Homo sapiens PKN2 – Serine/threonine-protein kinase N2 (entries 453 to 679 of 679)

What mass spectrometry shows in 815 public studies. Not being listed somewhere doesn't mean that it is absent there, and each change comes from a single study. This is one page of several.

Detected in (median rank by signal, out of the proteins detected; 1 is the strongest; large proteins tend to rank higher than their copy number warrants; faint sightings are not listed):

- T-ALL cells	#4200 of 7500 (1 study)
- K562 cells	#4000 of 7100 (11 studies, middle half 3300 to 4300)
- myocardium	#3700 of 6000 (1 study)
- liver spheroids	#3700 of 5900 (1 study)
- MAST109 cells	#4500 of 8700 (1 study)
- NCI-H929 cells	#4500 of 8500 (1 study)
- skin tumor	#4000 of 6500 (1 study)
- iPSC-derived dopaminergic neurons	#4700 of 8800 (1 study)
- blastocyst	#3800 of 5800 (1 study)
- anterior lens capsule	#3800 of 5500 (1 study)
- thoracic aorta	#4300 of 6800 (1 study)
- A549-ACE2 cells (Homo sapiens with Severe acute respiratory syndrome-related coronavirus)	#3900 of 5700 (1 study)
- SK-N-BE(2) cells (Homo sapiens with Human alphaherpesvirus 3)	#3900 of 5600 (1 study)
- induced hepatocytes	#4000 of 5900 (1 study)
- induced neurons	#4600 of 7600 (3 studies, 3900 to 4800)
- RC-K8 cells	#4800 of 7800 (1 study)
- MM.1S cells	#4800 of 7600 (2 studies, 4700 to 5000)
- lymphoma cell lines	#6300 of 9100 (1 study)

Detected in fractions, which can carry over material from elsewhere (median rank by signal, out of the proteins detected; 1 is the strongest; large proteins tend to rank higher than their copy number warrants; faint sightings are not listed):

- OVCAR-8 cells, cell surface	#31 of 1300 (1 study)
- A549 cells, early endosomes (Homo sapiens with Influenza A virus)	#410 of 7400 (1 study)
- A549 cells, late endosomes (Homo sapiens with Influenza A virus)	#450 of 7200 (1 study)
- PC-3 cells, membranes	#360 of 4600 (1 study)
- fibroblasts, organelles (Homo sapiens with Murine respirovirus)	#560 of 6700 (1 study)
- fibroblasts, organelles	#570 of 6700 (1 study)
- MCF10A cells, extracellular vesicles	#260 of 1000 (1 study)
- Expi293F cells, extracellular vesicles	#630 of 2900 (1 study)
- LAPC-4 cells, extracellular vesicles	#910 of 5600 (1 study)
- HEK293 cells, mitochondria	#760 of 3400 (3 studies, 500 to 1200)
- amniotic fluid, extracellular vesicles	#780 of 3400 (1 study)
- fibroblasts, nucleus	#1100 of 6600 (1 study)
- metastatic melanoma tissue, extracellular vesicles	#1100 of 6000 (1 study)
- fibroblasts, nucleus (Homo sapiens with Murine respirovirus)	#1100 of 6600 (1 study)
- Huh7 cells, cytoplasm	#1200 of 5700 (1 study)
- fibroblasts, cytosol (Homo sapiens with Murine respirovirus)	#1200 of 5900 (1 study)
- fibroblasts, cytosol	#1200 of 6100 (1 study)
- HEK293F cells, microsomes	#990 of 3500 (1 study)
- plasma cells, cell surface	#1000 of 3500 (1 study)
- HEK293 cells, soluble fraction	#1200 of 4300 (1 study)
- rhabdomyosarcoma cells, membranes	#1200 of 4500 (1 study)
- HEK293T cells, microsomes	#1600 of 6400 (1 study)
- HEK293F cells, cytoplasm	#1500 of 5700 (1 study)

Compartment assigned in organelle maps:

- cytosol, including cytoskeleton	HCC827 cells, MCF7 cells, NCI-H322 cells, U251 cells
- plasma membrane	THP-1 cells, A549 cells

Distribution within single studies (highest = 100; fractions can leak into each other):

- HCC70 cells 100, HCC1937 cells 100, BT-549 cells 80, HCC1954 cells 67, down to MCF7 cells 48
- foreskin fibroblasts 100, embryoid bodies 54, induced pluripotent stem cells 47
- RKO cells 100, HT-29 cells 81, induced pluripotent stem cells 43
- KYSE-270 cells 100, SU.86.86 cells 50, COR-L24 cells 42, TT cells 26
- fractions of trophectoderm stem cells: extracellular vesicles 100, whole 29, nanovesicles 12
- HEK293T cells 100, CAL-33 cells 64, SK-N-AS cells 59, Jurkat cells 14
- HEK293T cells 100, U2OS cells 59, HCT116 cells 58, RPE1 cells 53
- SNU-387 cells 100, HLE cells 94, HLF cells 88, PLC/PRF/5 cells 80, down to Hep3B cells 33
- A431 cells 100, SK-MEL-147 cells 36, LPS141 cells 31, BLM cells 25, down to Jurkat cells 6
- Panc 10.05 cells 100, HPAC cells 92, PANC-1 cells 67, AsPC-1 cells 64, down to SW1990 cells 24
- GIN8 cells membranes 100, astrocytes membranes 80, GIN31 cells membranes 32
- JHOC-5 cells 100, KURAMOCHI cells 78, IGROV1 cells 72, A2780 cells 65, down to NIH:OVCAR-3 cells 43
- fractions of HEK293T cells: whole 100, microsomes 83, REEP5-positive ER membrane vesicles 54
- fractions of MDA-MB-231 cells: motile vesicles 100, small extracellular vesicles 94, blebbisomes 70, large extracellular vesicles 37

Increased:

- BT-549 triple-negative breast cancer cells vs non-tumorigenic MCF-10A cells [human BT-549 breast cancer cells vs human MCF-10A breast epithelial cells]: 2.5× (n=9)
- SARS-CoV-2 infection (24 h) vs mock [human Calu-3 cells]: 1.5× (n=3)
- embryoid body differentiation vs undifferentiated stem cells [embryoid bodies differentiated from human H9 embryonic stem cells vs human H9 embryonic stem cells]: 1.4× (n=3)
- neoplastic parenchyma vs histologically healthy acinar parenchyma [microdissected parenchymal regions of pancreas from pancreatic ductal adenocarcinoma patients]: 1.7× (n=9)
- CSC-enriched spheroids in serum-free 3D culture vs adherent parental cells in serum-containing medium [human HCT116 colorectal cancer cells]: 1.7× (n=3)
- heat shock vs control [crude chromatin fraction of human HEK293 cells]: 1.7× (n=3)
- heat shock followed by recovery vs control [crude chromatin fraction of human HEK293 cells]: 1.7× (n=3)
- Httex1 72Q-GFP vs GFP alone [urea-soluble insoluble fraction of human HEK293 cells transfected with huntingtin exon 1 constructs]: 4.2× (n=3)
- 25 µM mitragynine (24 h) vs DMSO vehicle [human HT-29 colorectal adenocarcinoma cells]: 1.5× (n=5)
- day 4 vs day 0 of neuronal differentiation [H9 human embryonic stem cells differentiating into induced neurons by NGN2 induction]: 1.4× (n=2)
- day 6 vs day 0 of neuronal differentiation [H9 human embryonic stem cells differentiating into induced neurons by NGN2 induction]: 1.3× (n=2)
- day 17 of differentiation vs day 0 [human induced pluripotent stem cells differentiated into keratinocytes in culture]: 2.3× (n=5)
- day 7 of differentiation vs day 0 iPSCs [human Ff-I01 iPSCs differentiated into hepatocyte-like cells in 2D culture]: 1.3× (n=3)
- day 17 of differentiation vs day 0 iPSCs [human Ff-I01 iPSCs differentiated into hepatocyte-like cells in 2D culture]: 1.7× (n=2)
- day 21 of differentiation vs day 0 iPSCs [human Ff-I01 iPSCs differentiated into hepatocyte-like cells in 2D culture]: 1.7× (n=3)
- basal-out suspension culture vs Matrigel culture, both in differentiation medium for 6 days [human jejunal enteroids derived from adult stem cells]: 1.9× (n=4)
- apical-out suspension culture vs Matrigel culture, both in differentiation medium for 6 days [human jejunal enteroids derived from adult stem cells]: 1.7× (n=4)
- chronic BRAF-inhibitor resistant vs parental, both DMSO-treated [human K029A melanoma cells]: 1.4× (n=3)
- hepatocellular carcinoma tumor vs adjacent non-tumor tissue [liver tissue from patients with hepatocellular carcinoma]: 1.8× (n=124)
- MDA-MB-231 triple-negative breast cancer cells vs non-tumorigenic MCF-10A cells [human MDA-MB-231 breast cancer cells vs human MCF-10A breast epithelial cells]: 4.8× (n=9)
- STAU1 knockdown vs control [human RD embryonal rhabdomyosarcoma cells]: 1.6× (n=3)
- retinoic acid then retinoic acid plus TPA in 10% FBS for 6 days vs undifferentiated [human SH-SY5Y neuroblastoma cells]: 1.7× (n=3)
- 4 days vs 0 min of differentiation [human pluripotent stem cells differentiating into cerebral organoids]: 1.3× (n=4)
- 8 days vs 0 min of differentiation [human pluripotent stem cells differentiating into cerebral organoids]: 1.6× (n=4)
- TA shRNA knockdown vs wild type (10 days) [human WaGa Merkel cell carcinoma cells]: 1.8× (n=3)

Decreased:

- PeS-9 (4 µM, 4 h) vs DMSO vehicle [human 22Rv1 prostate cancer cells]: 1.8× (n=3)
- PeS-9 (4 µM, 48 h) vs DMSO vehicle [human 22Rv1 prostate cancer cells]: 2.2× (n=3)
- CR-1-31-B (10 nM, 36 h) vs DMSO [human A375 melanoma cells]: 1.6× (n=4)
- CR-1-31-B (10 nM, 36 h) vs DMSO [BRAF-inhibitor-resistant human A375R melanoma cells selected with PLX4032]: 1.6× (n=4)
- EBV infection (7 days) vs uninfected [primary B cells isolated from human peripheral blood and cultured]: 1.3× (n=3)
- inflamed Crohn's disease vs non-IBD control [colon mucosa from surgical resections of humans]: 1.6× (n=8)
- cortical organoids (IDMA medium) vs undifferentiated iPSCs [10-week cortical organoids differentiated from human induced pluripotent stem cells vs human induced pluripotent stem cells (UCLiOO017-A-1 line)]: 18× (n=3)
- LIN28B siRNA vs non-targeting control siRNA [human Daoy medulloblastoma cells]: 2.2× (n=3)
- MRPS27 knockout vs wild type [human HEK293 cells]: 1.6× (n=4)
- DMAG-17 (3 days) vs untreated [proliferative early-passage human IMR90 lung fibroblasts]: 2× (n=3)
- day 7 of neuronal induction vs undifferentiated iPSCs [human iPSC-derived cells carrying doxycycline-inducible NGN2, cultured feeder-free]: 2.5× (n=3)
- day 14 of neuronal induction vs undifferentiated iPSCs [human iPSC-derived cells carrying doxycycline-inducible NGN2, cultured feeder-free]: 1.7× (n=3)
- iPSC 201B7 vs parental dermal fibroblasts [human induced pluripotent stem cells 201B7 vs human dermal fibroblasts HDF1388 in culture]: 2.4× (n=3)
- day 7 of neuronal differentiation vs undifferentiated iPSCs [human KOLF2.1J iPSCs differentiated into neurons in culture]: 2.3× (n=5)
- day 10 of neuronal differentiation vs undifferentiated iPSCs [human KOLF2.1J iPSCs differentiated into neurons in culture]: 3.3× (n=5)
- day 14 of neuronal differentiation vs undifferentiated iPSCs [human KOLF2.1J iPSCs differentiated into neurons in culture]: 3.7× (n=5)
- day 21 of neuronal differentiation vs undifferentiated iPSCs [human KOLF2.1J iPSCs differentiated into neurons in culture]: 4.1× (n=5)
- day 28 of neuronal differentiation vs undifferentiated iPSCs [human KOLF2.1J iPSCs differentiated into neurons in culture]: 4.8× (n=5)
- HOTAIRM1 shRNA knockdown vs non-target shRNA [human LN-229 glioblastoma cells stably expressing shRNA]: 1.7× (n=4)
- 10 nM R1881 vs ethanol vehicle [human LNCaP cells grown in charcoal-stripped serum medium]: 1.7× (n=3)
- day 15 of differentiation vs day 0, wild type [human LUHMES cells differentiated towards neurons in culture]: 2.3× (n=3)
- IGF1 supplementation vs none, day 7 of differentiation [primary human myotubes differentiated in culture from skeletal muscle myoblasts in serum-free medium]: 2.1× (n=4)
- IGF1 supplementation vs none, day 9 of differentiation [primary human myotubes differentiated in culture from skeletal muscle myoblasts in serum-free medium]: 1.9× (n=4)
- day 10 vs day 1 of differentiation, with IGF1 [primary human myotubes differentiated in culture from skeletal muscle myoblasts in serum-free medium]: 1.8× (n=4)
- doxycycline-induced EWSR1-FLI1 knockdown vs untreated [human RD-ES Ewing sarcoma cells with doxycycline-inducible EWSR1-FLI1 shRNA]: 2× (n=3)
- day 3 vs day 0 of neuronal induction, 2D culture [human ReNcell neural stem cells differentiated into neurons]: 1.3× (n=2)
- day 8 vs day 0 of neuronal induction, 2D culture [human ReNcell neural stem cells differentiated into neurons]: 1.6× (n=2)
- day 18 vs day 0 of neuronal induction, 2D culture [human ReNcell neural stem cells differentiated into neurons]: 1.7× (n=2)
- day 18 vs day 0 of neuronal induction, 3D culture [human ReNcell neural stem cells differentiated into neurons]: 1.4× (n=2)
- FB23-2 (8 µM, 24 h) vs DMSO [patient-derived SU-DIPGXIII diffuse midline glioma cells]: quantified only in DMSO control (n=3)
- CPSF6 knockdown vs non-silencing control, both at 37 °C [human U-2 OS osteosarcoma cells]: 1.7× (n=4)
- CPSF6 knockdown vs non-silencing control, both at 32 °C [human U-2 OS osteosarcoma cells]: 1.7× (n=4)
- CPSF6 knockdown vs non-silencing control, both at 39 °C [human U-2 OS osteosarcoma cells]: 1.7× (n=4)
- H2O2 (60 min) vs untreated [chromatin fraction of human U2OS cells]: 1.7× (n=4)
- 1 mM glyoxal (48 h) vs untreated [primary human umbilical vein endothelial cells (HUVEC)]: 1.6× (n=4)

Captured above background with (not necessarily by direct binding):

- CAR-BirA BioID vs control construct [streptavidin pull-downs from human 16HBE bronchial epithelial cells]: 8.4× (n=4)
- GFP-USP11(C318S) pull-down vs GFP alone [anti-GFP pull-downs from human 293 cells]: 33× (n=3)
- wild-type KRAS PhastID pull-down vs no-bait control [PhastID proximity-labeling streptavidin pull-downs from human A549 cells]: 67× (n=3)
- KRAS G12C PhastID pull-down vs no-bait control [PhastID proximity-labeling streptavidin pull-downs from human A549 cells]: 37× (n=3)
- KRAS G12D PhastID pull-down vs no-bait control [PhastID proximity-labeling streptavidin pull-downs from human A549 cells]: 42× (n=3)
- KRAS G12V PhastID pull-down vs no-bait control [PhastID proximity-labeling streptavidin pull-downs from human A549 cells]: 12× (n=3)
- CD9-TurboID vs cytosolic TurboID, 30 min biotin [streptavidin pull-downs of biotinylated proteins from CD9-knockout human A549 lung epithelial cells]: 7.3× (n=3)
- CD9-TurboID vs cytosolic TurboID, 60 min biotin [streptavidin pull-downs of biotinylated proteins from CD9-knockout human A549 lung epithelial cells]: 6.4× (n=3)
- biotin labeling vs no biotin, both after bafilomycin A1 pretreatment [streptavidin pull-downs from human cells expressing miniTurbo-OPTN-GFP]: 5.4× (n=4)
- anti-Protrudin immunoprecipitation vs no-antibody control [immunoprecipitates from DSP-crosslinked human HCT116 cells]: 2.5× (n=3)
- GFP-METTL9 pull-down vs GFP alone [GFP-Trap pull-downs from human HEK-293 T-REx Flp-In cells]: quantified only in GFP-METTL9 (n=3)
- RNPS1 C-terminal deletion-TurboID vs NLS-TurboID control [streptavidin pull-downs of biotinylated proteins from human HEK293 Flp-In T-REx cells expressing FLAG-TurboID constructs]: quantified only in RNPS1 DelC (n=4)
- RNPS1 RRM-TurboID vs NLS-TurboID control [streptavidin pull-downs of biotinylated proteins from human HEK293 Flp-In T-REx cells expressing FLAG-TurboID constructs]: quantified only in RNPS1 RRM (n=4)
- anti-TOMM20 antibody vs control IgG [antibody-guided proximity-labeling pull-downs from human HEK293T cells]: 4.5× (n=3)
- miniTurbo-CSNK1G1 (30 min biotin) vs miniTurbo-V5 alone (60 min biotin) [streptavidin pull-downs from human HEK293T cells]: quantified only in CK1γ1 bait (n=3)
- miniTurbo-CSNK1G3 (30 min biotin) vs miniTurbo-V5 alone (60 min biotin) [streptavidin pull-downs from human HEK293T cells]: quantified only in CK1γ3 bait (n=3)
- BioID2-LRRK2 pull-down vs BioID2 tag alone [BioID2 streptavidin pull-downs from human HEK293T cells]: 2.7× (n=9)
- 673A-Ald probe pull-down vs DMSO no-probe control [streptavidin pull-downs from human cells with doxycycline-induced NRAS Q61R expression after 14 days of senescence induction]: quantified only in 673A-Ald probe (n=4)
- 673A-MA probe pull-down vs DMSO no-probe control [streptavidin pull-downs from human cells with doxycycline-induced NRAS Q61R expression after 14 days of senescence induction]: quantified only in 673A-MA probe (n=4)
- APEX2-CCNF biotinylation with biotin-phenol vs without biotin-phenol [streptavidin pull-downs from human SH-SY5Y cells stably expressing myc-APEX2-CCNF]: quantified only in with biotin-phenol (n=3)

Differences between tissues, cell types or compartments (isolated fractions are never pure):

- nucleus vs cytosol, resting cells [Homo sapiens CD4+ T cells]: 2.5× lower (n=3)
- membrane/organelle fraction vs cytosol, resting cells [Homo sapiens CD4+ T cells]: 1.7× lower (n=3)
- nucleus vs cytoplasm in mock-infected cells [Homo sapiens cultured cells]: 2.2× lower (n=4)
- fibroblasts vs iPSCs [Homo sapiens]: 2.1× higher (n=3)
- foreskin fibroblasts vs H9 embryonic stem cells [Homo sapiens]: 1.5× higher (n=3)
- nuclear fraction vs cytoplasmic fraction [Homo sapiens HEK293F cells]: 1.5× lower (n=4)
- HLE cells vs PH5CH hepatocytes [Homo sapiens]: 1.6× higher (n=3)
- HT-29 cells vs iPSCs [Homo sapiens]: 1.9× higher (n=3)
- HUVECs vs iPSCs [Homo sapiens]: 1.6× higher (n=3)
- hiPS cells vs HEK293 cells, both carrying inducible KRAB-dCas9 [Homo sapiens]: 7.1× lower (n=3)
- KURAMOCHI vs OVSAHO cells [Homo sapiens]: 1.7× higher (n=6)
- KURAMOCHI vs NIHOVCAR3 cells [Homo sapiens]: 1.8× higher (n=6)
- liver sinusoidal endothelial cells vs hepatocytes [Homo sapiens]: 9× higher (n=3)
- RKO cells vs iPSCs [Homo sapiens]: 2.3× higher (n=3)
- extracellular vesicles vs whole cell lysate [Homo sapiens trophectoderm stem cells]: 3.7× higher (n=6)

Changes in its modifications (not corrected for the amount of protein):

- K92 acetylation (Q16513): HDAC3 knockout with catalytically inactive HDAC3 vs wild type [human HAP1 cells]: 1.6× lower (n=3)
- S110 phosphorylation (Q16513): 10% serum (10 min) vs untreated [human cardiac myocytes (HCM) in culture]: 5× lower (n=4)
- S110 phosphorylation (Q16513): 4 days vs 0 min of differentiation [human pluripotent stem cells differentiating into cerebral organoids]: 1.4× higher (n=4)
- S110 phosphorylation (Q16513): 8 days vs 0 min of differentiation [human pluripotent stem cells differentiating into cerebral organoids]: 1.7× higher (n=4)
- S19 phosphorylation (Q16513): 10% serum (10 min) vs untreated [human ML-1 cells]: 6.5× higher (n=4)
- S21 phosphorylation (Q16513): 10% serum (10 min) vs untreated [human cardiac myocytes (HCM) in culture]: 2.7× higher (n=4)
- S21 phosphorylation (Q16513): 10% serum (10 min) vs untreated [human DLD-1 cells]: 1.6× higher (n=4)
- S21 phosphorylation (Q16513): 10% serum (10 min) vs untreated [human HaCaT cells]: 7× higher (n=4)
- S21 phosphorylation (Q16513): 10% serum (10 min) vs untreated [human HepG2 cells]: 1.8× higher (n=4)
- S21 phosphorylation (Q16513): 10% serum (10 min) vs untreated [human ML-1 cells]: 2.9× higher (n=4)
- S21 phosphorylation (Q16513): okadaic acid vs untreated [human retinal pigment epithelial cells]: 6.5× higher (n=3)
- S21 phosphorylation (Q16513): DYRK1A(WT)-SFB overexpression vs parental [human RPE-1 retinal pigment epithelial cells]: 1.5× lower (n=4)
- S29 phosphorylation (Q16513): 10% serum (10 min) vs untreated [human DLD-1 cells]: 4.8× higher (n=4)
- S29 phosphorylation (Q16513): 10% serum (10 min) vs untreated [human ML-1 cells]: 7.1× higher (n=4)
- S302 phosphorylation (Q16513): 10% serum (10 min) vs untreated [human BT-474 cells]: 1.9× lower (n=4)
- S302 phosphorylation (Q16513): 10% serum (10 min) vs untreated [human cardiac myocytes (HCM) in culture]: 2.1× lower (n=4)
- S306 phosphorylation (Q16513): 10% serum (10 min) vs untreated [human cardiac myocytes (HCM) in culture]: 2.8× lower (n=4)
- S306 phosphorylation (Q16513): 10% serum (10 min) vs untreated [human ML-1 cells]: 2.7× lower (n=4)
- S310 phosphorylation (Q16513): 10% serum (10 min) vs untreated [human cardiac myocytes (HCM) in culture]: 2.5× higher (n=4)
- S310 phosphorylation (Q16513): 10% serum (10 min) vs untreated [human ML-1 cells]: 1.9× higher (n=4)
- S360 phosphorylation (Q16513): calcium ionophore-derived EVs (30 min) vs PBS [human HMEC-1 microvascular endothelial cells]: 1.7× lower (n=3)
- S360 phosphorylation (Q16513): DYRK1A(WT)-SFB overexpression vs parental [human RPE-1 retinal pigment epithelial cells]: 1.4× lower (n=4)
- S360 phosphorylation (Q16513): kinase-dead DYRK1A(K188R)-SFB vs wild-type DYRK1A-SFB overexpression [human RPE-1 retinal pigment epithelial cells]: 1.5× higher (n=4)
- S360 phosphorylation (Q16513): LB-100 (4 µM, 12 h) vs untreated [human SW-480 colorectal adenocarcinoma cells]: 2.1× higher (n=4)
- S366 and/or S370 phosphorylation (Q16513): 2 µM rosiglitazone vs solvent control [differentiated human SGBS adipocytes at day 12]: 3.4× higher (n=4)
- S366 and/or S370 phosphorylation (Q16513): differentiated adipocytes (solvent) vs preadipocytes [differentiated human SGBS adipocytes at day 12 vs human SGBS preadipocytes]: 2.8× higher (n=4)
- S535 phosphorylation (Q16513): vvDD-IL2 vaccinia virus infection vs mock [human PANC-1 pancreatic carcinoma cells]: 1.5× lower (n=4)
- S583 phosphorylation (Q16513): 30 min anti-IgM stimulation vs unstimulated, both with DMSO solvent [human BL-2 Burkitt lymphoma cells]: 1.5× higher (n=2)
- S583 phosphorylation (Q16513): 10% serum (10 min) vs untreated [human DLD-1 cells]: 1.6× higher (n=4)
- S583 phosphorylation (Q16513): MRTX1257 (24 h) vs DMSO [human NCI-H358 lung cancer cells]: 1.4× lower (n=4)
- S583 phosphorylation (Q16513): MRTX1257 (72 h) vs DMSO [human NCI-H358 lung cancer cells]: 1.4× lower (n=4)
- S583 phosphorylation (Q16513): 10% serum (10 min) vs untreated [human HaCaT cells]: 1.7× higher (n=4)
- S583 phosphorylation (Q16513): cisplatin for 24 h vs untreated, V5 control cells [human OVCAR5 ovarian cancer cells]: 1.7× lower (n=4)
- S583 phosphorylation (Q16513): cisplatin for 24 h vs untreated, V5-CT45 cells [human OVCAR5 ovarian cancer cells]: 2.3× lower (n=4)
- S583 phosphorylation (Q16513): brigatinib (2.5 µM, 24 h) vs untreated [human OVCAR-8 ovarian cancer cells]: 1.5× lower (n=3)
- S583 phosphorylation (Q16513): 2 µM rosiglitazone vs solvent control [differentiated human SGBS adipocytes at day 12]: 2.2× higher (n=4)
- S583 phosphorylation (Q16513): SCF (8 min) vs untreated [human skin-derived mast cells cultured from skin]: 1.7× higher (n=3)
- S583 phosphorylation (Q16513): SCF (30 min) vs untreated [human skin-derived mast cells cultured from skin]: 2× higher (n=3)
- S583 phosphorylation (Q16513): SCF (8 min) vs untreated [human skin-derived mast cells cultured from foreskin tissue]: 1.7× higher (n=3)
- S583 phosphorylation (Q16513): SCF (30 min) vs untreated [human skin-derived mast cells cultured from foreskin tissue]: 2× higher (n=3)
- S583 phosphorylation (Q16513): 4 days vs 0 min of differentiation [human pluripotent stem cells differentiating into cerebral organoids]: 1.6× higher (n=4)
- S583 phosphorylation (Q16513): 8 days vs 0 min of differentiation [human pluripotent stem cells differentiating into cerebral organoids]: 1.6× higher (n=4)
- S615 phosphorylation (Q16513): 10% serum (10 min) vs untreated [human cardiac myocytes (HCM) in culture]: 4.9× higher (n=4)
- S615 phosphorylation (Q16513): 10% serum (10 min) vs untreated [human DLD-1 cells]: 4× higher (n=4)
- S615 phosphorylation (Q16513): 10% serum (10 min) vs untreated [human ML-1 cells]: 4.6× higher (n=4)
- S631 phosphorylation (Q16513): 10% serum (10 min) vs untreated [human ML-1 cells]: 10× higher (n=4)
- S903 phosphorylation (Q16513): brigatinib (2.5 µM, 24 h) vs untreated [human OVCAR-8 ovarian cancer cells]: 2.1× lower (n=3)
- T121 phosphorylation (Q16513): 10% serum (10 min) vs untreated [human DLD-1 cells]: 1.8× higher (n=4)
- T121 phosphorylation (Q16513): cisplatin for 24 h vs untreated, V5 control cells [human OVCAR5 ovarian cancer cells]: quantified only in V5 cisplatin 24h (n=4)
- T121 phosphorylation (Q16513): cisplatin for 24 h vs untreated, V5-CT45 cells [human OVCAR5 ovarian cancer cells]: quantified only in CT45 cisplatin 24h (n=4)
- T121 phosphorylation (Q16513): okadaic acid vs untreated [human retinal pigment epithelial cells]: 1.9× higher (n=3)
- T121 phosphorylation (Q16513): DYRK1A(WT)-SFB overexpression vs parental [human RPE-1 retinal pigment epithelial cells]: 1.4× lower (n=4)
- T121 phosphorylation (Q16513): kinase-dead DYRK1A(K188R)-SFB vs wild-type DYRK1A-SFB overexpression [human RPE-1 retinal pigment epithelial cells]: 1.4× higher (n=4)
- T121 phosphorylation (Q16513): 4 days vs 0 min of differentiation [human pluripotent stem cells differentiating into cerebral organoids]: 1.8× lower (n=4)
- T121 phosphorylation (Q16513): 8 days vs 0 min of differentiation [human pluripotent stem cells differentiating into cerebral organoids]: 1.6× lower (n=4)
- T124 phosphorylation (Q16513): bFGF (50 ng/ml, 5 min) vs PBS, both with Prostetin pretreatment [human D425 medulloblastoma cells]: 1.4× higher (n=3)
- T124 phosphorylation (Q16513): monkeypox virus infection (24 h) vs mock [human foreskin fibroblast HFF-1 cells]: quantified only in MPXV 24 h (n=5)
- T124 phosphorylation (Q16513): cisplatin for 24 h vs untreated, V5-CT45 cells [human OVCAR5 ovarian cancer cells]: quantified only in CT45 cisplatin 24h (n=4)
- T124 phosphorylation (Q16513): vvDD-IL2 vaccinia virus infection vs mock [human PANC-1 pancreatic carcinoma cells]: 1.5× lower (n=4)
- T124 phosphorylation (Q16513): DYRK1B-SFB overexpression (doxycycline, 36 h) vs DYRK1B control line [human RPE1 epithelial cells]: 1.8× higher (n=2)
- T124 phosphorylation (Q16513): 4 days vs 0 min of differentiation [human pluripotent stem cells differentiating into cerebral organoids]: 1.7× lower (n=4)
- T124 phosphorylation (Q16513): 8 days vs 0 min of differentiation [human pluripotent stem cells differentiating into cerebral organoids]: 1.6× lower (n=4)
- T516 phosphorylation (Q16513): 10% serum (10 min) vs untreated [human cardiac myocytes (HCM) in culture]: 1.6× higher (n=4)
- T516 phosphorylation (Q16513): 10% serum (10 min) vs untreated [human HaCaT cells]: 8.3× higher (n=4)
- T516 phosphorylation (Q16513): 10% serum (10 min) vs untreated [human MIA PaCa-2 cells]: 2.7× higher (n=4)
- T516 phosphorylation (Q16513): 10% serum (10 min) vs untreated [human ML-1 cells]: 2.1× higher (n=4)
- T533 phosphorylation (Q16513): 10% serum (10 min) vs untreated [human cardiac myocytes (HCM) in culture]: 1.6× higher (n=4)
- T533 phosphorylation (Q16513): 10% serum (10 min) vs untreated [human ML-1 cells]: 110× higher (n=4)
- T816 phosphorylation (Q16513): vvDD-IL2 vaccinia virus infection vs mock [human PANC-1 pancreatic carcinoma cells]: 2.8× lower (n=4)
- T816 phosphorylation (Q16513): 2 µM rosiglitazone vs solvent control [differentiated human SGBS adipocytes at day 12]: 1.9× higher (n=4)
- T820 phosphorylation (Q16513): 2 µM rosiglitazone vs solvent control [differentiated human SGBS adipocytes at day 12]: 2.3× higher (n=4)
- T958 phosphorylation (Q16513): 2 µM rosiglitazone vs solvent control [differentiated human SGBS adipocytes at day 12]: 7.9× higher (n=4)
- T958 phosphorylation (Q16513): 8 days vs 0 min of differentiation [human pluripotent stem cells differentiating into cerebral organoids]: 1.4× higher (n=4)
- Y624 phosphorylation (Q16513): 10% serum (10 min) vs untreated [human ML-1 cells]: 2.5× higher (n=4)